EXO84 (Exocyst complex component EXO84), Saccharomyces cerevisiae

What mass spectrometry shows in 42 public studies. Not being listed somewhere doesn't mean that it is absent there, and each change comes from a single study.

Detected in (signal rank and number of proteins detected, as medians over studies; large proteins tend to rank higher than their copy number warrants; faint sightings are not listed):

meiotic cells  #1400 of 2600 (1 study)
cultured cells  #1900 of 3800 (32 studies, middle half 1400 to 2300)

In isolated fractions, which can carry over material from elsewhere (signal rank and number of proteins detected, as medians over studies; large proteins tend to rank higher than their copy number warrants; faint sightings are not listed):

cultured cells, crude membranes  #810 of 3500 (1 study)
cultured cells, chromatin  #1200 of 4600 (1 study)

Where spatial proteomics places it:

plasma membrane (UniProt gives cytoplasmic vesicle and secretory vesicle)  yeast cells
nucleus (UniProt gives cytoplasmic vesicle and secretory vesicle)  yeast cells

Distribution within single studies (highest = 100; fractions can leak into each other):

fractions of cultured cells: ER membranes, Rtn1 immunoisolation 100, crude membranes 86, whole 53, carbonate-washed membranes 50

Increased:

Hsf1 depletion with Msn2/Msn4 deletion vs wild type, at 42 °C for 60 min [Saccharomyces cerevisiae cells]: 3.2× (n=3)

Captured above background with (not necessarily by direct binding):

Prp43-TAP pull-down vs untagged control pull-down [TAP pull-downs from Saccharomyces cerevisiae BY4741 cells grown in YPD]: 5.6× (n=4)

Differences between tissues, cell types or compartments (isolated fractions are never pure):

Elo3-isolated ER membranes vs whole cell lysate [Saccharomyces cerevisiae cells expressing Elo3 bait grown in SCD complete medium]: 1.7× higher (n=3)
Rtn1-isolated ER membranes vs whole cell lysate [Saccharomyces cerevisiae cells expressing Rtn1 bait grown in SCD complete medium]: 1.8× higher (n=3)

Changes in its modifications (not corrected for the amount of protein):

S134 phosphorylation (P38261): starvation vs exponential growth [Saccharomyces cerevisiae BY4741 cells]: 5.3× higher (n=2)
S19 phosphorylation (P38261): nocodazole mitotic arrest (90 min) vs early S-phase (30 min) after release from G1 [W303 Saccharomyces cerevisiae cells synchronized in G1 with alpha factor and released]: 1.4× higher (n=3)
S287 phosphorylation (P38261): rapamycin for 1 h vs untreated, in npr1 deletion cells [Saccharomyces cerevisiae cells grown in synthetic dextrose complete medium]: 1.9× higher (n=3)
S31 phosphorylation (P38261): nocodazole mitotic arrest (90 min) vs early S-phase (30 min) after release from G1 [W303 Saccharomyces cerevisiae cells synchronized in G1 with alpha factor and released]: 1.4× higher (n=3)
S31 phosphorylation (P38261): nitrogen starvation vs exponential growth, wild type [Saccharomyces cerevisiae wild-type cells grown in synthetic dextrose complete medium]: 1.6× lower (n=6)
S313 phosphorylation (P38261): starvation vs exponential growth [Saccharomyces cerevisiae BY4741 cells]: quantified only in Exponential (n=2)
S470 phosphorylation (P38261): nitrogen starvation vs exponential growth, wild type [Saccharomyces cerevisiae wild-type cells grown in synthetic dextrose complete medium]: 3.5× lower (n=6)
S482 phosphorylation (P38261): starvation vs exponential growth [Saccharomyces cerevisiae BY4741 cells]: quantified only in Exponential (n=2)
S490 phosphorylation (P38261): starvation vs exponential growth [Saccharomyces cerevisiae BY4741 cells]: 5.5× lower (n=2)
S523 phosphorylation (P38261): starvation vs exponential growth [Saccharomyces cerevisiae BY4741 cells]: quantified only in Exponential (n=2)
S53 phosphorylation (P38261): nitrogen starvation vs exponential growth, wild type [Saccharomyces cerevisiae wild-type cells grown in synthetic dextrose complete medium]: 1.6× higher (n=6)
S716 phosphorylation (P38261): rim15 deletion vs wild type, both treated with rapamycin for 1 h [Saccharomyces cerevisiae cells grown in synthetic dextrose complete medium]: 2.1× higher (n=3)
T199 phosphorylation (P38261): nitrogen starvation vs exponential growth, wild type [Saccharomyces cerevisiae wild-type cells grown in synthetic dextrose complete medium]: 1.5× higher (n=6)
T28 phosphorylation (P38261): nitrogen starvation vs exponential growth, wild type [Saccharomyces cerevisiae wild-type cells grown in synthetic dextrose complete medium]: 1.6× higher (n=6)
T474 and/or S482 phosphorylation (P38261): PKA inhibitor vs untreated, in exponential growth [Saccharomyces cerevisiae cells grown in SD medium]: 20× lower (n=3)
T474 and/or S482 phosphorylation (P38261): 8 days of starvation vs exponential growth, both untreated [Saccharomyces cerevisiae cells grown in SD medium]: quantified only in exponential untreated (n=3)
T496 phosphorylation (P38261): nitrogen starvation vs exponential growth, wild type [Saccharomyces cerevisiae wild-type cells grown in synthetic dextrose complete medium]: 1.8× lower (n=6)
T496 phosphorylation (P38261): starvation vs exponential growth [Saccharomyces cerevisiae BY4741 cells]: 5.7× lower (n=2)
T69 phosphorylation (P38261): rapamycin for 1 h vs untreated, in npr1 deletion cells [Saccharomyces cerevisiae cells grown in synthetic dextrose complete medium]: 1.7× higher (n=3)